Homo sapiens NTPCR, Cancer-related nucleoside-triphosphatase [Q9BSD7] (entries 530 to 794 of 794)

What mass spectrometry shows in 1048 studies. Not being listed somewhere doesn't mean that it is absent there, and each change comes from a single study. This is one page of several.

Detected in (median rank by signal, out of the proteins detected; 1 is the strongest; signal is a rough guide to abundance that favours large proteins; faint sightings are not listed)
• MDA-MB-231-LM2 cells: no. 2900 of 5600 (1 study)
• KARPAS-45 cells: no. 2300 of 3400 (1 study)
• DKFZ-BT66 cells: no. 3000 of 5700 (1 study)
• peripheral blood AML blasts: no. 2900 of 5500 (1 study)
• CaOV3 cells: no. 2800 of 5000 (1 study)
• prefrontal cortex: no. 3600 of 8500 (1 study)
• Ishikawa cells: no. 2900 of 5400 (2 studies, 2300 to 3500)
• hippocampus: no. 2600 of 4200 (3 studies, 2600 to 3200)
• OVCAR-8 cells: no. 3200 of 6300 (2 studies, 2700 to 3700)
• primary hepatocytes: no. 2900 of 5400 (2 studies, 2500 to 3300)
• foreskin fibroblasts: no. 2900 of 5100 (2 studies, 2000 to 3700)
• high-grade glioma: no. 2700 of 4600 (1 study)
• brainstem: no. 2500 of 4000 (1 study)
• N/TERT-1 keratinocytes: no. 3300 of 6900 (1 study)
• 143B cells: no. 2700 of 4500 (1 study)
• endothelial cells: no. 2700 of 4300 (1 study)
• liver endothelial cells: no. 3700 of 8400 (1 study)
• MelJuSo cells: no. 3300 of 6700 (1 study)
• bone marrow mesenchymal stem cells: no. 3400 of 7100 (1 study)
• bronchial epithelial cells (Homo sapiens with Severe acute respiratory syndrome-related coronavirus): no. 3000 of 5400 (1 study)
• HFFF-TERT fibroblasts (Homo sapiens with Vaccinia virus): no. 3400 of 6900 (2 studies, 3200 to 3600)
• liver: no. 2800 of 4800 (12 studies, middle half 2200 to 3100)
• pluripotent stem cell-derived neurons: no. 2600 of 4100 (1 study)
• MDA-MB-415 cells: no. 2600 of 4000 (1 study)
• imBMEP-A cells: no. 2400 of 3500 (1 study)
• macrophages: no. 2500 of 3900 (1 study)
• tumor pericytes: no. 3000 of 5600 (1 study)
• fibroblasts (Homo sapiens with human cytomegalovirus): no. 3300 of 6600 (1 study)
• GAMG cells: no. 3400 of 7000 (2 studies, 2300 to 4500)
• 451Lu cells: no. 2600 of 4000 (1 study)
• nasal epithelium ALI culture (Homo sapiens with Severe acute respiratory syndrome coronavirus 2): no. 2700 of 4300 (1 study)
• EBC-1 cells: no. 3500 of 7100 (1 study)
• osteoblasts: no. 3500 of 7100 (1 study)
• bronchial epithelial cells (Homo sapiens with Severe acute respiratory syndrome coronavirus 2): no. 3000 of 5400 (1 study)
• left atrium: no. 3000 of 5300 (1 study)
• HepAD38 cells: no. 2800 of 4400 (1 study)
• H441 cells: no. 3700 of 7600 (1 study)
• BLM cells: no. 3700 of 7700 (1 study)
• nasal epithelium ALI culture: no. 2800 of 4300 (1 study)
• pancreatic stroma: no. 3100 of 5300 (1 study)
• C-28/I2 cells: no. 2600 of 3800 (1 study)
• OCI-Ly1 cells: no. 3800 of 7900 (1 study)
• LX-2 cells: no. 3600 of 7300 (2 studies, 2700 to 4600)
• SK-BR-3 cells: no. 3200 of 5600 (1 study)
• UM-UC-3 cells: no. 2800 of 4100 (2 studies, 2100 to 3400)
• THP-1 cells (Homo sapiens with Semliki Forest virus): no. 3000 of 4900 (1 study)
• GP2d cells: no. 3400 of 6200 (1 study)
• HPAC cells: no. 3400 of 6100 (1 study)
• CA1 region of hippocampus: no. 3200 of 5300 (1 study)
• renal proximal tubular epithelial cells (Homo sapiens with BK polyomavirus): no. 3800 of 7500 (1 study)
• right atrium: no. 3200 of 5200 (2 studies, 2900 to 3400)
• RC-K8 cells: no. 3900 of 7800 (1 study)
• renal proximal tubular epithelial cells: no. 3800 of 7500 (1 study)
• bronchoalveolar lavage fluid: no. 3000 of 4600 (1 study)
• NALM-6 cells: no. 4000 of 8100 (1 study)
• monocyte-derived macrophages: no. 3400 of 5800 (5 studies, 2400 to 4500)
• skull: no. 3200 of 5100 (1 study)
• gastric cancer cell lines: no. 3900 of 7500 (1 study)
• skin: no. 3200 of 5200 (3 studies, 1700 to 3300)
• SK-MEL-147 cells: no. 4000 of 8000 (1 study)
• entorhinal cortex: no. 3100 of 4800 (1 study)
• dental pulp stem cells: no. 3000 of 4400 (1 study)
• A431 cells: no. 4000 of 7900 (3 studies, 1800 to 5200)
• HEL92.1.7 cells: no. 3500 of 5800 (1 study)
• SW1990 cells: no. 3800 of 7000 (1 study)
• NCI-H1975 cells: no. 4100 of 7900 (1 study)
• blood neutrophils: no. 3200 of 4800 (2 studies, 3100 to 3300)
• oral squamous cell carcinoma: no. 3100 of 4600 (1 study)
• midbrain organoids: no. 3700 of 6300 (1 study)
• neutrophils: no. 3300 of 5000 (1 study)
• kidney tubulointerstitium: no. 3900 of 6800 (1 study)
• KYSE-270 cells: no. 4300 of 8300 (1 study)
• hippocampal graft (Homo sapiens with Mus musculus): no. 4100 of 7600 (1 study)
• lung microvascular endothelial cells: no. 3200 of 4600 (1 study)
• TIG-3 cells: no. 3900 of 6700 (1 study)
• induced hepatocytes: no. 3600 of 5900 (1 study)
• HaCaT cells (Homo sapiens with Human alphaherpesvirus 1): no. 3600 of 5800 (1 study)
• KBM-7 cells: no. 4200 of 7500 (1 study)
• pleura: no. 3600 of 5500 (1 study)
• MCF7 and T47D cells: no. 4200 of 7400 (1 study)
• SU.86.86 cells: no. 4300 of 7900 (1 study)
• ovarian clear cell carcinoma cells: no. 3900 of 6100 (1 study)
• HFF-1 cells (Homo sapiens with Human betaherpesvirus 5): no. 3500 of 5100 (1 study)
• intestinal organoid monolayers (Homo sapiens with microbial community): no. 4000 of 6300 (1 study)
• BT-20 cells: no. 4700 of 8100 (1 study)
• iPSC-derived neural cells: no. 4800 of 8300 (1 study)
• urothelial cells: no. 4700 of 7500 (1 study)
• urothelial cells (Homo sapiens with BK polyomavirus): no. 4700 of 7500 (1 study)
• choroid plexus organoids: no. 4300 of 6300 (1 study)
• HFFF-TERT fibroblasts (Homo sapiens with human cytomegalovirus): no. 4700 of 7300 (1 study)
• Ewing sarcoma cells: no. 4900 of 7300 (1 study)
• placenta barrier model: no. 4900 of 7200 (1 study)

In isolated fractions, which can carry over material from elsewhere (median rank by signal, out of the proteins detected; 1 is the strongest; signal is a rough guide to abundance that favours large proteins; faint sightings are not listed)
• HEK293F cells, sucrose cushion pellet: no. 180 of 2000 (1 study)
• HEK293F cells, cytoplasm: no. 540 of 5700 (1 study)
• MIA PaCa-2 cells, cell surface: no. 400 of 1300 (1 study)
• HD-MB03 cells, nucleus: no. 540 of 2200 (1 study)
• T128 cells, cell surface: no. 610 of 2800 (1 study)
• HEK293 cells, polysome fractions 9-10: no. 660 of 2900 (1 study)
• HEK293 cells, nucleoplasm: no. 730 of 3400 (1 study)
• HEK293F cells, cytosol: no. 700 of 2900 (1 study)
• HEK293T cells, mitochondria: no. 700 of 2800 (2 studies, 650 to 760)
• LAPC-4 cells, extracellular vesicles: no. 1000 of 5600 (1 study)
• HEK293F cells, microsomes: no. 830 of 3500 (1 study)
• HEK293 cells, Sarkosyl-soluble fraction: no. 850 of 3300 (1 study)
• HEK293 cells, soluble fraction: no. 1000 of 4300 (1 study)
• kidney organoids, extracellular matrix: no. 940 of 3500 (1 study)
• brain white matter, myelin: no. 1100 of 4600 (1 study)
• HEK293 cells, mitochondria: no. 880 of 2900 (5 studies, 350 to 1200)
• RPMI 8226 cells, cell surface: no. 960 of 3400 (1 study)
• neuroblastoma xenograft, plasma membrane: no. 1300 of 4400 (1 study)
• HEK293F cells, nucleus: no. 1500 of 5100 (1 study)
• NGP cells, plasma membrane: no. 1500 of 5500 (1 study)
• iPSC-derived cardiac fibroblast matrix, decellularized extracellular matrix: no. 1600 of 5700 (1 study)
• angular gyrus, sarkosyl-insoluble fraction: no. 1800 of 7500 (1 study)
• IMR-90 cells, insoluble fraction: no. 2100 of 7300 (1 study)
• engineered vascular tissue, ECM-enriched extract (guanidine): no. 2300 of 7800 (1 study)

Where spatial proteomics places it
• mitochondrion: MRC-5 cells, fibroblasts, HEK293 cells
• cytosol, including cytoskeleton: HCC827 cells, U251 cells

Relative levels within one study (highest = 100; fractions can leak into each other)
• autonomic ganglia cancer cell lines 100, kidney cancer cell lines 85, haematopoietic and lymphoid cancer cell lines 81, biliary tract cancer cell lines 73, down to upper aerodigestive tract cancer cell lines 33
• HCC1569 cells 100, HCC70 cells 70, HCC1937 cells 66, LCC2 cells 60, down to HCC1954 cells 46
• MDA-MB-157 cells 100, T47D cells 71, HCC1143 cells 66, HCC38 cells 63, down to BT-20 cells 48
• BEL-1 cells cell surface 100, TOM-1 cells cell surface 76, SUP-B15 cells cell surface 42, EBV B lymphoblastoid cells cell surface 40, down to RS4;11 cells cell surface 16
• OCI-AML2 cells 100, ML-2 cells 86, KG-1 cells 84, SIG-M5 cells 82, down to HEL92.1.7 cells 20
• SH-4 cells 100, A375 cells 72, SK-MEL-1 cells 71, SK-MEL-3 cells 59, down to RPMI-7951 cells 21
• TT cells 100, COR-L24 cells 36, KYSE-270 cells 12, SU.86.86 cells 11
• Jurkat cells 100, HEK293T cells 80, SK-N-AS cells 80, CAL-33 cells 19
• HEK293T cells 100, U2OS cells 90, RPE1 cells 52, HCT116 cells 36
• SNU-182 cells 100, HuH-6 cells 93, Hep3B cells 91, HLF cells 73, down to PH5CH hepatocytes 17
• Jurkat cells 100, K562 cells 42, NCI-H2030 cells 35, LPS141 cells 32, down to NCI-H1975 cells 17
• MIA PaCa-2 cells 100, PANC-1 cells 95, AsPC-1 cells 75, Panc 10.05 cells 51, down to SW1990 cells 19
• SNU-182 cells 100, Huh-6 cells 93, Hep3B cells 91, HLF cells 73, down to PH5CM-LTb1 cells 12
• GIN8 cells 100, GIN28 cells 71, GIN31 cells 18, astrocytes 16
• GIN8 cells membranes 100, GIN28 cells membranes 58, GIN31 cells membranes 44, astrocytes membranes 34
• JHOC-5 cells 100, NIH:OVCAR-3 cells 99, OVSAHO cells 79, KURAMOCHI cells 55, down to ES-2 cells 18
• fractions of MDA-MB-231 cells: motile vesicles 100, blebbisomes 61, small extracellular vesicles 45, large extracellular vesicles 13

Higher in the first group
• 6 Gy irradiation (48 h) vs untreated, in PBRM1 knockout cells, in human 1BR3-hTERT immortalized fibroblasts: 1.4× (n=2)
• 22Rv1 prostate cancer cells vs benign RWPE-1 cells, both in MEM, in human 22Rv1 prostate cancer cells vs human RWPE-1 benign prostate epithelial cells: 4.4× (n=3)
• dBET6-resistant vs parental, in human A1847 ovarian cancer cells: 1.7× (n=4)
• thalidomide-degrader-resistant vs parental, in human A1847 ovarian cancer cells: 1.9× (n=4)
• vemurafenib (24 h) vs untreated, in human A375 melanoma cells: 1.6× (n=3)
• actinomycin D + nutlin-3a vs untreated, in human A549 lung carcinoma cells (lysate): 3.4× (n=3)
• interferon alpha (500 U/mL, 16 h) vs untreated, in eGFP-expressing cells, in human A549 cells with doxycycline-induced expression of a V5-tagged protein: 1.7× (n=3)
• bleomycin (60 ug/mL, 72 h) vs DMSO control, in human A549 lung adenocarcinoma cells: 2× (n=5)
• cisplatin vs dimethylformamide vehicle, in human A549 lung carcinoma cells: 1.6× (n=5)
• 4 Gy ionizing radiation vs unirradiated, both PRDX6 knockdown, in human A549 lung carcinoma cells: 1.6× (n=3)
• SARS-CoV-2 infection vs mock, in primary human brain astrocytes cultured from healthy cortical tissue: 1.5× (n=3)
• HIV-1 and SARS-CoV-2 co-infection vs mock, in primary human brain astrocytes cultured from healthy cortical tissue: 1.6× (n=3)
• p62 knockdown vs control shRNA, in cultured human cancer cells carrying mutant p53 R273H: 1.7× (n=2)
• 30 days of differentiation vs undifferentiated stem cells, in human neocortex-derived neuroepithelial stem cell cultures: 1.6× (n=3)
• 60 days of differentiation vs undifferentiated stem cells, in human neocortex-derived neuroepithelial stem cell cultures: 1.6× (n=3)
• 120 days of differentiation vs undifferentiated stem cells, in human neocortex-derived neuroepithelial stem cell cultures: 2.1× (n=2)
• gefitinib-resistant HCC827/GR vs parental HCC827, in human HCC827 lung adenocarcinoma cells: 2× (n=3)
• ATPAF1, ATPAF2 and FMC1 triple knockout vs wild type, in mitoplasts from human HEK293 cells: 1.6× (n=2)
• HNF4A DNA-binding domain deletion vs wild type, at day 9, in hepatic progenitor cells (day 9 of differentiation) derived from human embryonic stem cells: 1.5× (n=4)
• HNF4A DNA-binding domain deletion vs wild type, at day 16, in immature hepatocytes (day 16 of differentiation) derived from human embryonic stem cells: 2.6× (n=4)
• Inflachromene (5 days) vs untreated, in proliferative early-passage human IMR90 lung fibroblasts: 1.9× (n=3)
• day 4 vs day 0 of neuronal differentiation, in H9 human embryonic stem cells differentiating into induced neurons by NGN2 induction: 2.1× (n=2)
• day 6 vs day 0 of neuronal differentiation, in H9 human embryonic stem cells differentiating into induced neurons by NGN2 induction: 1.7× (n=2)
• day 8 vs day 0 of neuronal differentiation, in H9 human embryonic stem cells differentiating into induced neurons by NGN2 induction: 1.6× (n=2)
• day 10 vs day 0 of neuronal differentiation, in H9 human embryonic stem cells differentiating into induced neurons by NGN2 induction: 1.7× (n=2)
• day 12 vs day 0 of neuronal differentiation, in H9 human embryonic stem cells differentiating into induced neurons by NGN2 induction: 1.5× (n=2)
• day 14 of neuronal induction vs undifferentiated iPSCs, in human iPSC-derived cells carrying doxycycline-inducible NGN2, cultured feeder-free: 1.6× (n=3)
• passage 0 vs day 17 of differentiation, in human induced pluripotent stem cells differentiated into keratinocytes in culture: 1.5× (n=5)
• hepatocellular carcinoma tumor vs adjacent non-tumor tissue, in liver tissue from patients with hepatocellular carcinoma: 2.5× (n=124)
• hepatocellular carcinoma tumor vs adjacent non-tumorous liver, in immune cell-depleted cell pellets (tumor, hepatocyte and stromal cells) from liver tissue of patients with hepatocellular carcinoma: 3.8× (n=29)
• LNCaP prostate cancer cells vs benign RWPE-1 cells, both in MEM, in human LNCaP prostate cancer cells vs human RWPE-1 benign prostate epithelial cells: 4.1× (n=3)
• doxycycline-induced CTTN knockdown vs uninduced, in Mel-167 circulating melanoma tumor cell line with doxycycline-inducible CTTN shRNA: 1.7× (n=3)
• formalin-fixed paraffin-embedded vs fresh frozen preservation, in WHO grade I meningioma tumour tissue from patients: 2.1× (n=8)
• pancreatoblastoma vs normal, in formalin-fixed paraffin-embedded pancreas tissue from people: 1.8× (n=9)
• long-term zinc treatment vs untreated, in human PC-3 prostate cancer cells: 1.5× (n=3)
• PC3 prostate cancer cells vs benign RWPE-1 cells, both in MEM, in human PC3 prostate cancer cells vs human RWPE-1 benign prostate epithelial cells: 1.9× (n=3)
• fragile X syndrome vs control, in neurons differentiated from human pluripotent stem cells: 2.1× (n=4)
• day 18 vs day 0 of neuronal induction, 2D culture, in human ReNcell neural stem cells differentiated into neurons: 2× (n=2)
• day 18 vs day 0 of neuronal induction, 3D culture, in human ReNcell neural stem cells differentiated into neurons: 1.5× (n=2)
• differentiation for 10 days vs undifferentiated, wild type, in human SH-SY5Y neuroblastoma cells: 1.7× (n=3)
• Nutlin-3a (24 h) vs DMSO, in parental cells, in human U2OS osteosarcoma cells: 1.5× (n=10)
• CPSF6 knockdown vs non-silencing control, both at 37 °C, in human U-2 OS osteosarcoma cells: 1.6× (n=4)
• TBXT-inhibiting DARPin D4 vs control DARPin E3_5, both with non-targeting sgRNA, in human UM-Chor1 chordoma cells expressing Cas9: 1.8× (n=3)
• TBXT-inhibiting DARPin D4 vs control DARPin E3_5, both with IGFBP3 knockout, in human UM-Chor1 chordoma cells expressing Cas9: 1.6× (n=3)

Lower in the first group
• doxycycline-induced EWSR1-FLI1 knockdown vs untreated, in human A673 Ewing sarcoma cells with doxycycline-inducible EWSR1-FLI1 shRNA: 1.6× (n=3)
• osteogenic induction for 14 days vs growth medium (day 0), mock control cells, in human ASC/TERT1 adipose-derived mesenchymal stem cells carrying an empty vector: 1.5× (n=3)
• BT-549 triple-negative breast cancer cells vs non-tumorigenic MCF-10A cells, in human BT-549 breast cancer cells vs human MCF-10A breast epithelial cells: 2× (n=9)
• cortical organoids (IDMA medium) vs undifferentiated iPSCs, in 10-week cortical organoids differentiated from human induced pluripotent stem cells vs human induced pluripotent stem cells (UCLiOO017-A-1 line): 2.2× (n=3)
• cortical organoids (BrainPhys medium) vs undifferentiated iPSCs, in 10-week cortical organoids differentiated from human induced pluripotent stem cells vs human induced pluripotent stem cells (UCLiOO017-A-1 line): 3.1× (n=3)
• 14 days of differentiation (PBS) vs undifferentiated, in human neural stem cells differentiated in culture for 14 days vs human neural stem cells in culture: 1.6× (n=3)
• GTPBP8 knockout vs wild type, in mitochondria isolated from human HEK293 cells: 1.6× (n=3)
• CC-885 (1 µM, 24 h) vs DMSO, in human HEK293 cells: 1.4× (n=3)
• PNPLA3-I148M vs wild-type PNPLA3, in human Hep3B hepatoma cells with endogenous PNPLA3 (HiBiT-tagged): 1.4× (n=8)
• PNPLA3-I148M vs wild-type PNPLA3, both treated with oleic acid for 16 h, in human Hep3B hepatoma cells with endogenous PNPLA3 (HiBiT-tagged): 1.4× (n=8)
• day 12 of hepatogenic differentiation vs day 0 undifferentiated, in human induced pluripotent stem cells undergoing hepatogenic differentiation: 1.7× (n=4)
• day 20 of HC3X differentiation vs day 0 undifferentiated, in human induced pluripotent stem cells undergoing hepatogenic differentiation: 3.1× (n=4)
• HCMV infection (72 h) vs mock, in wild-type cells, in human HFF-1 foreskin fibroblasts: 1.5× (n=4)
• venetoclax-azacitidine resistant subline vs parental, in human HL-60 acute myeloid leukemia cells: 1.6× (n=4)
• miR-940 overexpression vs control pre-miR transfection, in human HT-1080 fibrosarcoma cells: 11× (n=4)
• day 7 vs day 0 of differentiation, in human imBMEP-A immortalized bone marrow erythroid progenitor cells: 2.3× (n=8)
• induced hepatocytes vs iPSCs, both control, in induced hepatocytes differentiated from human iPSCs in culture vs human induced pluripotent stem cells: 2.1× (n=5)
• Ngn2-induced neurons (18 days) vs hiPSCs, in human hiPSC-derived Ngn2-induced neurons vs human hiPSCs: 2.7× (n=2)
• 9 days of differentiation vs undifferentiated iPSCs, in human iPSC-derived NGN2-induced glial-free excitatory neurons (igNeurons) differentiated from iPSCs: 2.6× (n=3)
• day 40 neurons vs undifferentiated iPSCs, in human iPSC-derived NGN2-induced glial-free excitatory neurons (igNeurons) differentiated from iPSCs: 2.7× (n=3)
• day 17 of differentiation vs day 0, in human induced pluripotent stem cells differentiated into keratinocytes in culture: 1.8× (n=5)
• day 4 of differentiation vs day 0 iPSCs, in human Ff-I01 iPSCs differentiated into hepatocyte-like cells in 2D culture: 1.9× (n=2)
• day 7 of differentiation vs day 0 iPSCs, in human Ff-I01 iPSCs differentiated into hepatocyte-like cells in 2D culture: 2.2× (n=3)
• day 9 of differentiation vs day 0 iPSCs, in human Ff-I01 iPSCs differentiated into hepatocyte-like cells in 2D culture: 2.3× (n=3)
• day 11 of differentiation vs day 0 iPSCs, in human Ff-I01 iPSCs differentiated into hepatocyte-like cells in 2D culture: 3.1× (n=3); this study has 3 more such comparisons
• erdafitinib-resistant vs parental, in human JMSU1 bladder cancer cells: 1.7× (n=3)
• chronic BRAF-inhibitor resistant vs parental, both DMSO-treated, in human K029A melanoma cells: 1.6× (n=3)
• bicalutamide-resistant vs parental, in human LNCaP prostate cancer cells grown in 2D culture: 2.1× (n=3)
• day 15 of differentiation vs day 0, wild type, in human LUHMES cells differentiated towards neurons in culture: 1.5× (n=3)
• TGF-β1 (10 days) vs untreated, in human MCF10A cells: 1.4× (n=2)
• MDA-MB-231 triple-negative breast cancer cells vs non-tumorigenic MCF-10A cells, in human MDA-MB-231 breast cancer cells vs human MCF-10A breast epithelial cells: 4.6× (n=9)
• E14 (1 µM, 18 h) vs DMSO, in human MM.1S multiple myeloma cells: 1.6× (n=4)
• 500 nM decitabine vs untreated, in human SKOV3-IP1 ovarian cancer cells: 3.1× (n=3)
• FB23-2 (8 µM, 24 h) vs DMSO, in patient-derived SU-DIPGXIII diffuse midline glioma cells: 1.6× (n=3)
• MZ1-resistant vs parental, in human SUM159 breast cancer cells: 2.3× (n=4)
• reconditioning with whole blood vs decellularized, in tissue-engineered human veins: 1.4× (n=15)

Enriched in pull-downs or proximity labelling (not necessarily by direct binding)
• FLAG-RSK3 pull-down vs empty FLAG vector pull-down, in anti-FLAG pull-downs from human 293GP cells: 4.6× (n=3)
• HA-calnexin pull-down vs HA tag alone, mock-infected, in anti-HA pull-downs from human A549 cells constitutively expressing HA-tagged proteins: 3.5× (n=4)
• NCAP-GFP-His pull-down vs GFP-His alone, both untreated, in anti-His pull-downs from human A549 lung carcinoma cells transfected with GFP-His-tagged constructs: 4.5× (n=3)
• XIST RNA FISH+ labeling vs control, in streptavidin pull-downs of biotinylated proteins from fixed human cultured cells: quantified only in XIST FISH+ (n=3)
• AGT-Mi-expressing cells vs untransfected cells, anti-AGT pull-down, in anti-AGT immunoprecipitates from human HEK293 cells: 2.2× (n=3)
• wild-type GCase pull-down vs empty vector control, in anti-FLAG pull-downs from human Flp-In T-REx HEK293 cells inducibly expressing V5-FLAG-tagged GCase or empty vector: 5.1× (n=2)
• E326K GCase pull-down vs empty vector control, in anti-FLAG pull-downs from human Flp-In T-REx HEK293 cells inducibly expressing V5-FLAG-tagged GCase or empty vector: 5× (n=2)
• L444P GCase pull-down vs empty vector control, in anti-FLAG pull-downs from human Flp-In T-REx HEK293 cells inducibly expressing V5-FLAG-tagged GCase or empty vector: 4.8× (n=2)
• FLAG-POLR3B wild type pull-down vs empty FLAG vector, both with riluzole, in anti-FLAG pull-downs from human HEK293 cells transfected with FLAG-tagged constructs: quantified only in WT riluzole (n=3)
• FLAG-POLR3B R103H pull-down vs empty FLAG vector, both with riluzole, in anti-FLAG pull-downs from human HEK293 cells transfected with FLAG-tagged constructs: quantified only in R103H riluzole (n=3)
• FAME immunoprecipitation vs negative control immunoprecipitation, in immunoprecipitates from human HEK293 cells expressing mouse FAME: 2× (n=6)
• SLC12A6 pull-down vs GFP-SH control pull-down, in Strep-Tactin pull-downs from human HEK293 cells with doxycycline-induced tagged protein expression: 2.7× (n=2)
• GFP-Scribble pull-down vs GFP alone, in anti-GFP pull-downs from human HEK293 cells transfected with GFP or GFP-Scribble: 2.8× (n=3)
• GFP-NRBP1 pull-down vs wild-type cells (no GFP), both treated with 0.5 M sorbitol for 30 min, in anti-GFP pull-downs from human HEK293 cells: 2.1× (n=5, technical repeats)
• GlcNAz labeling vs no GlcNAz, in GlcNAz click-chemistry pull-downs from human HEK293T cells: 5.7× (n=3)
• Halo-SAP25 1-200 pull-down vs Halo alone, in Halo-tag affinity purifications from transiently transfected human 293T cells: quantified only in SAP25 1-200 (n=2)
• Halo-SAP25 del110-119 pull-down vs Halo alone, in Halo-tag affinity purifications from transiently transfected human 293T cells: quantified only in SAP25 del110-119 (n=3)
• FLAG-SCRIB pull-down vs control pull-down, in anti-FLAG pull-downs from human HEK293T cells: 13× (n=9)
• GTPBP5::FLAG pull-down vs control HEK293T FLAG pull-down, in anti-FLAG pull-downs from mitochondria of human HEK293T Flp-In T-REx cells: quantified only in GTPBP5::FLAG bait (n=2)
• BioID-Myc-EYA4 pull-down vs BioID-Myc alone, in streptavidin pull-downs of biotinylated proteins from human HEK293T cells expressing BioID-Myc constructs: 3.2× (n=4)
• HA-NS1 (F103/M106, G184) pull-down vs untransfected control, in anti-HA pull-downs from human HEK293T cells: 5× (n=4)
• EGFP-SEPT6 with RID-CA pull-down vs empty vector control, in anti-EGFP pull-downs from human HEK293T cells: 2.5× (n=3)
• FLAG-TRAF7 WD40 pull-down vs empty FLAG vector, with Tri1 1-128-Strep co-expressed, in anti-FLAG pull-downs from human HEK293T cells co-expressing Tri1 residues 1-128-Strep: 4.5× (n=3)
• Flag-p62 pull-down vs empty vector pull-down, in anti-Flag pull-downs from human HEK293T cells: 14× (n=3)
• FLAG-STREP-Elongin-C/MYC-Elongin-B pull-down vs FLAG-STREP empty vector pull-down, in anti-FLAG/STREP affinity purifications from human HEK293T cells: 3.7× (n=3)
• TOMM22-FLAG pull-down vs empty vector pull-down, in anti-FLAG pull-downs from mitochondria of human HEK293T cells: 3× (n=4)
• RPS18-9xFLAG pull-down vs parental HEK293T pull-down, in anti-FLAG pull-downs from human HEK293T cells: 2.7× (n=4)
• ATG7(2) pull-down vs empty vector pull-down, in anti-FLAG pull-downs from human Huh7 cells: 2.6× (n=3)
• ATG7(2) pull-down vs uninduced control pull-down, in anti-FLAG pull-downs from human Huh7 cells: 3.1× (n=3)
• FOXA1-BioID vs GFP-BioID, in streptavidin pull-downs of BioID fusions from human LNCaP cells: 2.8× (n=3)
• HA-FLAG-CCNF pull-down vs HA-FLAG-TBC1D7 pull-down, in anti-HA pull-downs from human SH-SY5Y cells stably expressing HA-FLAG-tagged proteins: 4.5× (n=3)
• 5' triphosphate ssRNA vs 5' hydroxyl ssRNA, in nucleic acid affinity pull-downs from lysates of human THP-1 cells: 270× (n=3)

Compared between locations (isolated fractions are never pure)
• embryonal carcinoma cells vs foreskin fibroblasts, in Homo sapiens: 2× higher (n=3)
• nucleus vs cytosol, resting cells, in Homo sapiens CD4+ T cells: 1.9× lower (n=3)
• nucleus vs cytoplasm in mock-infected cells, in Homo sapiens cultured cells: 2.1× lower (n=4)
• embryonic stem cells vs foreskin fibroblasts, in Homo sapiens: 1.7× higher (n=3)
• foreskin fibroblasts vs H9 embryonic stem cells, in Homo sapiens: 1.4× lower (n=3)
• foreskin fibroblasts vs HS980 embryonic stem cells, in Homo sapiens: 1.5× lower (n=3)
• nuclear vs cytoplasmic fraction, mock-infected, in Homo sapiens foreskin fibroblasts: 3.5× lower (n=3)
• nuclear fraction vs cytoplasmic fraction, in Homo sapiens HEK293F cells: 2.9× lower (n=4)
• HepG2 cells vs PH5CH hepatocytes, in Homo sapiens: 3.1× higher (n=3)
• HLE cells vs PH5CH hepatocytes, in Homo sapiens: 3.5× higher (n=3)
• Huh-7 Lunet hepatoma cells vs HEK293 cells, in Homo sapiens: 2.6× lower (n=4)
• KURAMOCHI vs NIHOVCAR3 cells, in Homo sapiens: 1.8× lower (n=6)
• KURAMOCHI vs CAOV3 cells, in Homo sapiens: 1.6× higher (n=6)
• MCF-7 vs HEK293 cells, in Homo sapiens: 2.2× lower (n=3)
• MoVes vs small EVs, in extracellular vesicles from human MDA-MB-231 breast cancer cells: 2.3× higher (n=3)
• hSYN1::dTomato+ neurons vs SOX2::EGFP+ progenitors at day 40, in Homo sapiens: 1.5× lower (n=3)
• hSYN1::dTomato+ neurons vs SOX2::EGFP+ progenitors at day 90, in Homo sapiens: 1.4× lower (n=3)
• PC3 vs 22RV1 cells, both vehicle controls in full medium, in Homo sapiens: 1.9× lower (n=2)